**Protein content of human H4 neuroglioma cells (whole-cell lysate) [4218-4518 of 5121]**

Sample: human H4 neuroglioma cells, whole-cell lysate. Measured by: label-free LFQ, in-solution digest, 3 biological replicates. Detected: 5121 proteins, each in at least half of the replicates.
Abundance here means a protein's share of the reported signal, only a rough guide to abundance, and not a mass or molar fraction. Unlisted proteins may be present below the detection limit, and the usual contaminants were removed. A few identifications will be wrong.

| symbol | accession | description | abundance (ppm) |
| --- | --- | --- | --- |
| WAPL | Q7Z5K2 | Wings apart-like protein homolog | 4.7 |
| XIAP | P98170 | E3 ubiquitin-protein ligase XIAP | 4.7 |
| SDC4 | P31431 | Syndecan-4 | 4.7 |
| CTTNBP2NL | Q9P2B4 | CTTNBP2 N-terminal-like protein | 4.7 |
| PACSIN3 | Q9UKS6 | Protein kinase C and casein kinase substrate in neurons protein 3 | 4.7 |
| CHAMP1 | Q96JM3 | Chromosome alignment-maintaining phosphoprotein 1 | 4.7 |
| SLC9A6 | Q92581 | Sodium/hydrogen exchanger 6 | 4.7 |
| SMYD5 | Q6GMV2 | Protein-lysine N-trimethyltransferase SMYD5 | 4.7 |
| PLPBP | O94903 | Pyridoxal phosphate homeostasis protein | 4.7 |
| CDC123 | O75794 | Translation initiation factor eIF2 assembly protein | 4.7 |
| CAMK4 | Q16566 | Calcium/calmodulin-dependent protein kinase type IV | 4.7 |
| ATE1 | O95260 | Arginyl-tRNA--protein transferase 1 | 4.7 |
| PDE4DIP | Q5VU43 | Myomegalin | 4.7 |
| SMC6 | Q96SB8 | Structural maintenance of chromosomes protein 6 | 4.7 |
| MZT2A/MZT2B | Q6P582 | Mitotic-spindle organizing protein 2A | 4.7 |
| MYCBP2 | O75592 | E3 ubiquitin-protein ligase MYCBP2 | 4.7 |
| MED8 | Q96G25 | Mediator of RNA polymerase II transcription subunit 8 | 4.7 |
| C8orf82 | Q6P1X6 | UPF0598 protein C8orf82 | 4.7 |
| EIF1AD | Q8N9N8 | Probable RNA-binding protein EIF1AD | 4.6 |
| REEP5 | Q00765 | Receptor expression-enhancing protein 5 | 4.6 |
| FAM111A | Q96PZ2 | Serine protease FAM111A | 4.6 |
| PHKG2 | P15735 | Phosphorylase b kinase gamma catalytic chain, liver/testis isoform | 4.6 |
| APPL2 | Q8NEU8 | DCC-interacting protein 13-beta | 4.6 |
| RPUSD2 | Q8IZ73 | Pseudouridylate synthase RPUSD2 | 4.6 |
| CHPF2 | Q9P2E5 | Chondroitin sulfate glucuronyltransferase | 4.6 |
| DICER1 | Q9UPY3 | Endoribonuclease Dicer | 4.6 |
| PPP2R2D | Q66LE6 | Serine/threonine-protein phosphatase 2A 55 kDa regulatory subunit B delta isoform | 4.6 |
| TBC1D2 | Q9BYX2 | TBC1 domain family member 2A | 4.6 |
| STRIP1 | Q5VSL9 | Striatin-interacting protein 1 | 4.6 |
| DKK3 | Q9UBP4 | Dickkopf-related protein 3 | 4.6 |
| HAUS5 | O94927 | HAUS augmin-like complex subunit 5 | 4.6 |
| PITHD1 | Q9GZP4 | PITH domain-containing protein 1 | 4.6 |
| SMYD3 | Q9H7B4 | Histone-lysine N-methyltransferase SMYD3 | 4.5 |
| MIF4GD | A9UHW6 | MIF4G domain-containing protein | 4.5 |
| URI1 | O94763 | Unconventional prefoldin RPB5 interactor 1 | 4.5 |
| VPS36 | Q86VN1 | Vacuolar protein-sorting-associated protein 36 | 4.5 |
| BUD23 | O43709 | 18S rRNA (guanine-N(7))-methyltransferase | 4.5 |
| TTC38 | Q5R3I4 | Tetratricopeptide repeat protein 38 | 4.5 |
| CENPE | Q02224 | Centromere-associated protein E | 4.5 |
| VPS52 | Q8N1B4 | Vacuolar protein sorting-associated protein 52 homolog | 4.5 |
| RABIF | P47224 | Guanine nucleotide exchange factor MSS4 | 4.5 |
| NUDT15 | Q9NV35 | Nucleotide triphosphate diphosphatase NUDT15 | 4.5 |
| PI4KA | P42356 | Phosphatidylinositol 4-kinase alpha | 4.5 |
| CCNB2 | O95067 | G2/mitotic-specific cyclin-B2 | 4.5 |
| LRRC1 | Q9BTT6 | Leucine-rich repeat-containing protein 1 | 4.5 |
| NDST1 | P52848 | Bifunctional heparan sulfate N-deacetylase/N-sulfotransferase 1 | 4.5 |
| CEMIP2 | Q9UHN6 | Cell surface hyaluronidase CEMIP2 | 4.5 |
| DHTKD1 | Q96HY7 | 2-oxoadipate dehydrogenase complex component E1 | 4.5 |
| EP300 | Q09472 | Histone acetyltransferase p300 | 4.5 |
| FTSJ1 | Q9UET6 | tRNA (cytidine(32)/guanosine(34)-2'-O)-methyltransferase | 4.5 |
| EMC4 | Q5J8M3 | ER membrane protein complex subunit 4 | 4.4 |
| SMYD2 | Q9NRG4 | N-lysine methyltransferase SMYD2 | 4.4 |
| AIDA | Q96BJ3 | Axin interactor, dorsalization-associated protein | 4.4 |
| GTF2E2 | P29084 | Transcription initiation factor IIE subunit beta | 4.4 |
| PIK3CA | P42336 | Phosphatidylinositol 4,5-bisphosphate 3-kinase catalytic subunit alpha isoform | 4.4 |
| C1R | P00736 | Complement C1r subcomponent | 4.4 |
| MIER1 | Q8N108 | Mesoderm induction early response protein 1 | 4.4 |
| FOSL2 | P15408 | Fos-related antigen 2 | 4.4 |
| INIP | Q9NRY2 | SOSS complex subunit C | 4.4 |
| TBC1D10B | Q4KMP7 | TBC1 domain family member 10B | 4.4 |
| MAN2B2 | Q9Y2E5 | Epididymis-specific alpha-mannosidase | 4.4 |
| IGFBP7 | Q16270 | Insulin-like growth factor-binding protein 7 | 4.4 |
| CLP1 | Q92989 | Polyribonucleotide 5'-hydroxyl-kinase Clp1 | 4.4 |
| STK39 | Q9UEW8 | STE20/SPS1-related proline-alanine-rich protein kinase | 4.4 |
| TLK1 | Q9UKI8 | Serine/threonine-protein kinase tousled-like 1 | 4.4 |
| GPR89A/GPR89B | B7ZAQ6 | Golgi pH regulator A | 4.4 |
| MOCS3 | O95396 | Adenylyltransferase and sulfurtransferase MOCS3 | 4.4 |
| KCTD12 | Q96CX2 | BTB/POZ domain-containing protein KCTD12 | 4.4 |
| GLCE | O94923 | D-glucuronyl C5-epimerase | 4.4 |
| AP3M2 | P53677 | AP-3 complex subunit mu-2 | 4.4 |
| PIGO | Q8TEQ8 | GPI ethanolamine phosphate transferase 3, catalytic subunit | 4.4 |
| PDK1 | Q15118 | [Pyruvate dehydrogenase (acetyl-transferring)] kinase isozyme 1, mitochondrial | 4.4 |
| PDK3 | Q15120 | [Pyruvate dehydrogenase (acetyl-transferring)] kinase isozyme 3, mitochondrial | 4.4 |
| XYLT2 | Q9H1B5 | Xylosyltransferase 2 | 4.4 |
| EED | O75530 | Polycomb protein EED | 4.4 |
| TEP1 | Q99973 | Telomerase protein component 1 | 4.4 |
| CPA4 | Q9UI42 | Carboxypeptidase A4 | 4.4 |
| RAB4B | P61018 | Ras-related protein Rab-4B | 4.4 |
| MGAT5 | Q09328 | Alpha-1,6-mannosylglycoprotein 6-beta-N-acetylglucosaminyltransferase A | 4.4 |
| TDP2 | O95551 | Tyrosyl-DNA phosphodiesterase 2 | 4.4 |
| CEP164 | Q9UPV0 | Centrosomal protein of 164 kDa | 4.4 |
| FMNL3 | Q8IVF7 | Formin-like protein 3 | 4.4 |
| MTMR1 | Q13613 | Phosphatidylinositol-3-phosphate phosphatase MTMR1 | 4.4 |
| ATXN7L3B | Q96GX2 | Ataxin-7-like protein 3B | 4.3 |
| SLC30A7 | Q8NEW0 | Zinc transporter 7 | 4.3 |
| ARHGEF5 | Q12774 | Rho guanine nucleotide exchange factor 5 | 4.3 |
| SUZ12 | Q15022 | Polycomb protein SUZ12 | 4.3 |
| TAB1 | Q15750 | TGF-beta-activated kinase 1 and MAP3K7-binding protein 1 | 4.3 |
| ANKRD54 | Q6NXT1 | Ankyrin repeat domain-containing protein 54 | 4.3 |
| KIF13A | Q9H1H9 | Kinesin-like protein KIF13A | 4.3 |
| CHTF18 | Q8WVB6 | Chromosome transmission fidelity protein 18 homolog | 4.3 |
| PRKG1 | Q13976 | cGMP-dependent protein kinase 1 | 4.3 |
| USP36 | Q9P275 | Ubiquitin carboxyl-terminal hydrolase 36 | 4.3 |
| RAVER2 | Q9HCJ3 | Ribonucleoprotein PTB-binding 2 | 4.3 |
| CCNH | P51946 | Cyclin-H | 4.3 |
| PRMT7 | Q9NVM4 | Protein arginine N-methyltransferase 7 | 4.3 |
| RNASEL | Q05823 | 2-5A-dependent ribonuclease | 4.2 |
| MKLN1 | Q9UL63 | Muskelin | 4.2 |
| MTX3 | Q5HYI7 | Metaxin-3 | 4.2 |
| FUCA1 | P04066 | Tissue alpha-L-fucosidase | 4.2 |
| ECT2 | Q9H8V3 | Protein ECT2 | 4.2 |
| ZNF281 | Q9Y2X9 | Zinc finger protein 281 | 4.2 |
| ZNF512 | Q96ME7 | Zinc finger protein 512 | 4.2 |
| RBM19 | Q9Y4C8 | Probable RNA-binding protein 19 | 4.2 |
| SYTL2 | Q9HCH5 | Synaptotagmin-like protein 2 | 4.2 |
| SCAF4 | O95104 | SR-related and CTD-associated factor 4 | 4.2 |
| THAP12 | O43422 | 52 kDa repressor of the inhibitor of the protein kinase | 4.2 |
| CETN3 | O15182 | Centrin-3 | 4.2 |
| SLC19A1 | P41440 | Reduced folate transporter | 4.2 |
| SRCAP | Q6ZRS2 | Helicase SRCAP | 4.2 |
| PTGR3 | Q8N4Q0 | Prostaglandin reductase 3 | 4.2 |
| ROBO1 | Q9Y6N7 | Roundabout homolog 1 | 4.2 |
| CNOT6/CNOT6L | Q9ULM6 | CCR4-NOT transcription complex subunit 6 | 4.2 |
| HDAC7 | Q8WUI4 | Histone deacetylase 7 | 4.1 |
| WASHC2C | Q9Y4E1 | WASH complex subunit 2C | 4.1 |
| BIRC5 | O15392 | Baculoviral IAP repeat-containing protein 5 | 4.1 |
| LENG8 | Q96PV6 | Leukocyte receptor cluster member 8 | 4.1 |
| SLC7A6 | Q92536 | Y+L amino acid transporter 2 | 4.1 |
| KIF3A | Q9Y496 | Kinesin-like protein KIF3A | 4.1 |
| SPC25 | Q9HBM1 | Kinetochore protein Spc25 | 4.1 |
| MOB2 | Q70IA6 | MOB kinase activator 2 | 4.1 |
| TMEM223 | A0PJW6 | Transmembrane protein 223 | 4.1 |
| CDCA3 | Q99618 | Cell division cycle-associated protein 3 | 4.1 |
| DCTN6 | O00399 | Dynactin subunit 6 | 4.1 |
| DHRSX | Q8N5I4 | Polyprenol dehydrogenase | 4.1 |
| SLC39A10 | Q9ULF5 | Zinc transporter ZIP10 | 4.1 |
| MSRB3 | Q8IXL7 | Methionine-R-sulfoxide reductase B3 | 4.1 |
| SMC5 | Q8IY18 | Structural maintenance of chromosomes protein 5 | 4.1 |
| TBC1D2B | Q9UPU7 | TBC1 domain family member 2B | 4.1 |
| SLMAP | Q14BN4 | Sarcolemmal membrane-associated protein | 4.1 |
| RHOBTB3 | O94955 | Rho-related BTB domain-containing protein 3 | 4.1 |
| PRKCD | Q05655 | Protein kinase C delta type | 4.1 |
| RBMS2 | Q15434 | RNA-binding motif, single-stranded-interacting protein 2 | 4.1 |
| FARP1 | Q9Y4F1 | FERM, ARHGEF and pleckstrin domain-containing protein 1 | 4.1 |
| EDEM3 | Q9BZQ6 | ER degradation-enhancing alpha-mannosidase-like protein 3 | 4.1 |
| SYNJ1 | O43426 | Synaptojanin-1 | 4.1 |
| LGALS8 | O00214 | Galectin-8 | 4 |
| DNAJC17 | Q9NVM6 | DnaJ homolog subfamily C member 17 | 4 |
| MEA1 | Q16626 | Male-enhanced antigen 1 | 4 |
| MCOLN1 | Q9GZU1 | Mucolipin-1 | 4 |
| TMEM131L | A2VDJ0 | Transmembrane protein 131-like | 4 |
| PTX3 | P26022 | Pentraxin-related protein PTX3 | 4 |
| DHCR24 | Q15392 | Delta(24)-sterol reductase | 4 |
| AGO1 | Q9UL18 | Protein argonaute-1 | 4 |
| MED17 | Q9NVC6 | Mediator of RNA polymerase II transcription subunit 17 | 4 |
| BRD9 | Q9H8M2 | Bromodomain-containing protein 9 | 4 |
| DDB2 | Q92466 | DNA damage-binding protein 2 | 4 |
| F8A1 | P23610 | 40-kDa huntingtin-associated protein | 4 |
| SAMD8 | Q96LT4 | Sphingomyelin synthase-related protein 1 | 4 |
| CHM | P24386 | Rab proteins geranylgeranyltransferase component A 1 | 4 |
| MRFAP1 | Q9Y605 | MORF4 family-associated protein 1 | 4 |
| WRAP53 | Q9BUR4 | Telomerase Cajal body protein 1 | 4 |
| ICMT | O60725 | Protein-S-isoprenylcysteine O-methyltransferase | 4 |
| TMEM65 | Q6PI78 | Transmembrane protein 65 | 4 |
| SAP30BP | Q9UHR5 | SAP30-binding protein | 3.9 |
| ZDHHC17 | Q8IUH5 | Palmitoyltransferase ZDHHC17 | 3.9 |
| ST3GAL5 | Q9UNP4 | Lactosylceramide alpha-2,3-sialyltransferase | 3.9 |
| AGPAT3 | Q9NRZ7 | 1-acyl-sn-glycerol-3-phosphate acyltransferase gamma | 3.9 |
| CTPS2 | Q9NRF8 | CTP synthase 2 | 3.9 |
| ASAP3 | Q8TDY4 | Arf-GAP with SH3 domain, ANK repeat and PH domain-containing protein 3 | 3.9 |
| OBSL1 | O75147 | Obscurin-like protein 1 | 3.9 |
| NAA30 | Q147X3 | N-alpha-acetyltransferase 30 | 3.9 |
| MORC2 | Q9Y6X9 | ATPase MORC2 | 3.9 |
| MICAL1 | Q8TDZ2 | [F-actin]-monooxygenase MICAL1 | 3.9 |
| SHMT1 | P34896 | Serine hydroxymethyltransferase, cytosolic | 3.9 |
| ZNFX1 | Q9P2E3 | NFX1-type zinc finger-containing protein 1 | 3.9 |
| RGL2 | O15211 | Ral guanine nucleotide dissociation stimulator-like 2 | 3.9 |
| PRXL2C | Q7RTV5 | Peroxiredoxin-like 2C | 3.9 |
| LRRC8C | Q8TDW0 | Volume-regulated anion channel subunit LRRC8C | 3.9 |
| ERCC3 | P19447 | General transcription and DNA repair factor IIH helicase/translocase subunit XPB | 3.9 |
| POLR1E | Q9GZS1 | DNA-directed RNA polymerase I subunit RPA49 | 3.9 |
| GALK2 | Q01415 | N-acetylgalactosamine kinase | 3.9 |
| RNASEH2B | Q5TBB1 | Ribonuclease H2 subunit B | 3.9 |
| TRPT1 | Q86TN4 | tRNA 2'-phosphotransferase 1 | 3.9 |
| ARAF | P10398 | Serine/threonine-protein kinase A-Raf | 3.9 |
| GOLGA7 | Q7Z5G4 | Golgin subfamily A member 7 | 3.9 |
| ZMYM3 | Q14202 | Zinc finger MYM-type protein 3 | 3.9 |
| SIPA1L1 | O43166 | Signal-induced proliferation-associated 1-like protein 1 | 3.8 |
| TRIP4 | Q15650 | Activating signal cointegrator 1 | 3.8 |
| TRIM2 | Q9C040 | Tripartite motif-containing protein 2 | 3.8 |
| KIF20B | Q96Q89 | Kinesin-like protein KIF20B | 3.8 |
| NAA35 | Q5VZE5 | N-alpha-acetyltransferase 35, NatC auxiliary subunit | 3.8 |
| TP53BP2 | Q13625 | Apoptosis-stimulating of p53 protein 2 | 3.8 |
| GTPBP2 | Q9BX10 | GTP-binding protein 2 | 3.8 |
| MTIF2 | P46199 | Translation initiation factor IF-2, mitochondrial | 3.8 |
| ARSA | P15289 | Arylsulfatase A | 3.8 |
| CDYL | Q9Y232 | Chromodomain Y-like protein | 3.8 |
| SCO2 | O43819 | Protein SCO2 homolog, mitochondrial | 3.8 |
| COL1A2 | P08123 | Collagen alpha-2(I) chain | 3.8 |
| SAMD4A | Q9UPU9 | Protein Smaug homolog 1 | 3.8 |
| SUGP1 | Q8IWZ8 | SURP and G-patch domain-containing protein 1 | 3.8 |
| ZNHIT2 | Q9UHR6 | Zinc finger HIT domain-containing protein 2 | 3.8 |
| MED6 | O75586 | Mediator of RNA polymerase II transcription subunit 6 | 3.8 |
| SMIM20 | Q8N5G0 | Small integral membrane protein 20 | 3.8 |
| NEK6 | Q9HC98 | Serine/threonine-protein kinase Nek6 | 3.8 |
| USP34 | Q70CQ2 | Ubiquitin carboxyl-terminal hydrolase 34 | 3.8 |
| SNX13 | Q9Y5W8 | Sorting nexin-13 | 3.8 |
| KIF18B | Q86Y91 | Kinesin-like protein KIF18B | 3.8 |
| TCEAL4 | Q96EI5 | Transcription elongation factor A protein-like 4 | 3.8 |
| UPF3B | Q9BZI7 | Regulator of nonsense transcripts 3B | 3.8 |
| CDK17 | Q00537 | Cyclin-dependent kinase 17 | 3.8 |
| AAR2 | Q9Y312 | Protein AAR2 homolog | 3.8 |
| WDR45B | Q5MNZ6 | WD repeat domain phosphoinositide-interacting protein 3 | 3.8 |
| CDC16 | Q13042 | Cell division cycle protein 16 homolog | 3.7 |
| TRABD | Q9H4I3 | TraB domain-containing protein | 3.7 |
| PHKB | Q93100 | Phosphorylase b kinase regulatory subunit beta | 3.7 |
| PDZD8 | Q8NEN9 | PDZ domain-containing protein 8 | 3.7 |
| GPN3 | Q9UHW5 | GPN-loop GTPase 3 | 3.7 |
| CSNK1D/CSNK1E | P48730 | Casein kinase I isoform delta | 3.7 |
| AKT2 | P31751 | RAC-beta serine/threonine-protein kinase | 3.7 |
| SMAP2 | Q8WU79 | Stromal membrane-associated protein 2 | 3.7 |
| FOXRED2 | Q8IWF2 | FAD-dependent oxidoreductase domain-containing protein 2 | 3.7 |
| CASKIN2 | Q8WXE0 | Caskin-2 | 3.7 |
| DNAAF10 | Q96MX6 | Dynein axonemal assembly factor 10 | 3.7 |
| HAUS3 | Q68CZ6 | HAUS augmin-like complex subunit 3 | 3.7 |
| DIP2C | Q9Y2E4 | Disco-interacting protein 2 homolog C | 3.7 |
| FBXL19 | Q6PCT2 | F-box/LRR-repeat protein 19 | 3.7 |
| POLR3E | Q9NVU0 | DNA-directed RNA polymerase III subunit RPC5 | 3.7 |
| RNGTT | O60942 | mRNA-capping enzyme | 3.7 |
| NF1 | P21359 | Neurofibromin | 3.7 |
| CENPH | Q9H3R5 | Centromere protein H | 3.7 |
| ZBTB21 | Q9ULJ3 | Zinc finger and BTB domain-containing protein 21 | 3.6 |
| NUDT3 | O95989 | Diphosphoinositol polyphosphate phosphohydrolase 1 | 3.6 |
| DESI2 | Q9BSY9 | Deubiquitinase DESI2 | 3.6 |
| TSC2 | P49815 | Tuberin | 3.6 |
| FAM111B | Q6SJ93 | Serine protease FAM111B | 3.6 |
| MSX2 | P35548 | Homeobox protein MSX-2 | 3.6 |
| STRBP | Q96SI9 | Spermatid perinuclear RNA-binding protein | 3.6 |
| DNAJC1 | Q96KC8 | DnaJ homolog subfamily C member 1 | 3.6 |
| RFT1 | Q96AA3 | Man(5)GlcNAc(2)-PP-dolichol translocation protein RFT1 | 3.6 |
| SRSF4 | Q08170 | Serine/arginine-rich splicing factor 4 | 3.6 |
| MED16 | Q9Y2X0 | Mediator of RNA polymerase II transcription subunit 16 | 3.6 |
| IFT20 | Q8IY31 | Intraflagellar transport protein 20 homolog | 3.6 |
| TRIM38 | O00635 | E3 ubiquitin-protein ligase TRIM38 | 3.6 |
| ARAP3 | Q8WWN8 | Arf-GAP with Rho-GAP domain, ANK repeat and PH domain-containing protein 3 | 3.6 |
| DCTN5 | Q9BTE1 | Dynactin subunit 5 | 3.6 |
| DOCK10 | Q96BY6 | Dedicator of cytokinesis protein 10 | 3.6 |
| PODXL | O00592 | Podocalyxin | 3.6 |
| MED18 | Q9BUE0 | Mediator of RNA polymerase II transcription subunit 18 | 3.6 |
| CRLF3 | Q8IUI8 | Cytokine receptor-like factor 3 | 3.6 |
| KNTC1 | P50748 | Kinetochore-associated protein 1 | 3.6 |
| LRSAM1 | Q6UWE0 | E3 ubiquitin-protein ligase LRSAM1 | 3.6 |
| REPIN1 | Q9BWE0 | DNA-binding protein REPIN1 | 3.6 |
| TANGO6 | Q9C0B7 | Transport and Golgi organization protein 6 homolog | 3.6 |
| METTL14 | Q9HCE5 | N(6)-adenosine-methyltransferase non-catalytic subunit METTL14 | 3.5 |
| ABCB8 | Q9NUT2 | Mitochondrial potassium channel ATP-binding subunit | 3.5 |
| QRSL1 | Q9H0R6 | Glutamyl-tRNA(Gln) amidotransferase subunit A, mitochondrial | 3.5 |
| UEVLD | Q8IX04 | Ubiquitin-conjugating enzyme E2 variant 3 | 3.5 |
| PLCD3 | Q8N3E9 | 1-phosphatidylinositol 4,5-bisphosphate phosphodiesterase delta-3 | 3.5 |
| SORL1 | Q92673 | Sortilin-related receptor | 3.5 |
| IL18 | Q14116 | Interleukin-18 | 3.5 |
| GDA | Q9Y2T3 | Guanine deaminase | 3.5 |
| PHC1 | P78364 | Polyhomeotic-like protein 1 | 3.5 |
| CEP85 | Q6P2H3 | Centrosomal protein of 85 kDa | 3.5 |
| FANCD2 | Q9BXW9 | Fanconi anemia group D2 protein | 3.5 |
| NEXN | Q0ZGT2 | Nexilin | 3.5 |
| ACBD5 | Q5T8D3 | Acyl-CoA-binding domain-containing protein 5 | 3.5 |
| RALB | P11234 | Ras-related protein Ral-B | 3.5 |
| FLCN | Q8NFG4 | Folliculin | 3.5 |
| FBXO17 | Q96EF6 | F-box only protein 17 | 3.5 |
| LRRC42 | Q9Y546 | Leucine-rich repeat-containing protein 42 | 3.5 |
| DLGAP4 | Q9Y2H0 | Disks large-associated protein 4 | 3.5 |
| NFYC | Q13952 | Nuclear transcription factor Y subunit gamma | 3.5 |
| ASAP1 | Q9ULH1 | Arf-GAP with SH3 domain, ANK repeat and PH domain-containing protein 1 | 3.5 |
| BRD3 | Q15059 | Bromodomain-containing protein 3 | 3.5 |
| RBBP9 | O75884 | Serine hydrolase RBBP9 | 3.4 |
| GJA1 | P17302 | Gap junction alpha-1 protein | 3.4 |
| SMG8 | Q8ND04 | Nonsense-mediated mRNA decay factor SMG8 | 3.4 |
| CLCC1 | Q96S66 | Chloride channel CLIC-like protein 1 | 3.4 |
| HERPUD1 | Q15011 | Homocysteine-responsive endoplasmic reticulum-resident ubiquitin-like domain member 1 protein | 3.4 |
| MAB21L2/MAB21L1 | Q9Y586 | Protein mab-21-like 2 | 3.4 |
| SIRT5 | Q9NXA8 | NAD-dependent protein deacylase sirtuin-5, mitochondrial | 3.4 |
| HMCES | Q96FZ2 | Abasic site processing protein HMCES | 3.4 |
| KGD4 | P82909 | Alpha-ketoglutarate dehydrogenase component 4 | 3.4 |
| MASTL | Q96GX5 | Serine/threonine-protein kinase greatwall | 3.4 |
| BTN2A1 | Q7KYR7 | Butyrophilin subfamily 2 member A1 | 3.4 |
| FER | P16591 | Tyrosine-protein kinase Fer | 3.4 |
| INTS8 | Q75QN2 | Integrator complex subunit 8 | 3.4 |
| SIRPA/SIRPB1 | P78324 | Tyrosine-protein phosphatase non-receptor type substrate 1 | 3.4 |
| GNG2 | P59768 | Guanine nucleotide-binding protein G(I)/G(S)/G(O) subunit gamma-2 | 3.4 |
| SLC9A1 | P19634 | Sodium/hydrogen exchanger 1 | 3.4 |
| PNPLA2 | Q96AD5 | Patatin-like phospholipase domain-containing protein 2 | 3.4 |
| PPP2R1B | P30154 | Serine/threonine-protein phosphatase 2A 65 kDa regulatory subunit A beta isoform | 3.4 |
| ASCC1 | Q8N9N2 | Activating signal cointegrator 1 complex subunit 1 | 3.4 |
| SBNO1 | A3KN83 | Protein strawberry notch homolog 1 | 3.4 |
| KIF15 | Q9NS87 | Kinesin-like protein KIF15 | 3.4 |
| RBM7 | Q9Y580 | RNA-binding protein 7 | 3.4 |
| TRIM3 | O75382 | Tripartite motif-containing protein 3 | 3.4 |
| HAUS1 | Q96CS2 | HAUS augmin-like complex subunit 1 | 3.4 |
| ATP13A3 | Q9H7F0 | Polyamine-transporting ATPase 13A3 | 3.3 |
| SSNA1 | O43805 | Microtubule nucleation factor SSNA1 | 3.3 |
| BPTF | Q12830 | Nucleosome-remodeling factor subunit BPTF | 3.3 |
| BCL10 | O95999 | B-cell lymphoma/leukemia 10 | 3.3 |
| MELK | Q14680 | Maternal embryonic leucine zipper kinase | 3.3 |
| WDR89 | Q96FK6 | WD repeat-containing protein 89 | 3.3 |
| PUM2 | Q8TB72 | Pumilio homolog 2 | 3.3 |
| DPH6 | Q7L8W6 | Diphthine--ammonia ligase | 3.3 |
| ZMIZ1 | Q9ULJ6 | Zinc finger MIZ domain-containing protein 1 | 3.3 |
| ANAPC4 | Q9UJX5 | Anaphase-promoting complex subunit 4 | 3.3 |
| MBTPS1 | Q14703 | Membrane-bound transcription factor site-1 protease | 3.3 |
| CEP43 | O95684 | Centrosomal protein 43 | 3.3 |